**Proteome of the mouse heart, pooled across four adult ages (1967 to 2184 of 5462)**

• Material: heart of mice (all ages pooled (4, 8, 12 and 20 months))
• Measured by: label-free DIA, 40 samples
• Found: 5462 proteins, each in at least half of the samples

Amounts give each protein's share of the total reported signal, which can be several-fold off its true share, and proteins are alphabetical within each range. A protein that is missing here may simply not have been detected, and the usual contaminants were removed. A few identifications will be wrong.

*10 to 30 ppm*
0610012G03Rik; 1600014C10Rik; A1bg; Abcb7; Abhd5; Acad11; Ace; Acot1; Actn4; Add1; Add3; Adrm1; Afdn; Afm; Akap12; Ankrd22; Apex1; Apobr; Apoc3; Arpin; Ass1.
Atl2; Atp6v1g1; Brca1; Bzw1; C4b; Cacybp; Camk1; Capg; Cbx1; Ccdc51; Ccdc88c; Cdipt; Cfi; Cnn3; Cnpy2; Coro1a; Cotl1; Cox15; Crot; Ctsf; Cul1.
Cul5; Cyp4b1; Dars2; Ddc; Dek; Dhrs7; Dhx9; Dip2c; Dst; Ears2; Ecsit; Efemp1; Ehbp1l1; Ehhadh; Eif2a; Eif3c; Eif3f; Eif5b; Eif6; Elavl1; Emc2.
Emd; Entpd1; Epdr1; Eps15l1; Erap1; Erh; F11r; Faf1; Fasn; Fau; Fkbp8; Fmc1; Fmo1; Fmo2; Fn1; Galk1; Galt; Gatc; Gid8; Gls; Gmps.
Gng10; Gnpda1; Gphn; Grn; Gspt1; Hacd1; Hdac2; Hnmt; Hnrnph2; Hpcal1; Hsbp1; Hsd11b1; Hsd17b11; Hsph1; Ier3ip1; Ilf3; Jpt1; Kctd12; Kctd4; Khdrbs1; Klc2.
Lama5; Lamtor1; Lclat1; Lcmt1; Lemd2; Lias; Lin7c; Lipt2; Lmcd1; Lsm4; Lsm8; Lyrm9; Magoh/Magohb; Map2k2; Mars1; Mars2; Mcrip2; Mfap4; Mmaa; Mrpl16; Mrpl2.
Mrpl22; Mrpl23; Mrpl24; Mrpl32; Mrpl53; Mrps17; Mrps24; Mrps26; Mrps27; Mrps30; Mrps31; Mrps35; Mycbp; Mylk; Myo18b; Naalad2; Naprt; Ndufaf5; Ndufaf7; Nherf2; Nlrx1.
Paip1; Pak2; Pank4; Pdap1; Pdcd6; Pde6d; Pea15; Pex19; Pfkp; Picalm; Plbd1; Plin5; Pnpo; Pon1; Ppil1; Ppm1a; Ppox; Ppp3r1; Ppp6c; Prorsd1; Prune1.
Psme4; Psmf1; Q8WUR0 (Protein C19orf12 homolog); Rab12; Rab22a; Rabggta; Rbx1; Rnf7; Ruvbl2; Sarnp; Sema4b; Septin8; Sh3glb2; Sirt2; Sirt3; Slc25a10; Slc25a51; Smpd2; Snu13; Snx2; Srp9.
Stk39; Strn3; Stub1; Sugt1; Sun1; Them4; Thnsl1; Thtpa; Timm10b; Timm29; Tiprl; Tma7; Tmod3; Tnxb; Tomm40l; Tpp2; Tpr; Trappc4; Trim55; Trmu; U2af2.
Ube3a; Ubl5; Upf1; Uso1; Usp15; Vamp5; Wipi1; Xpnpep3.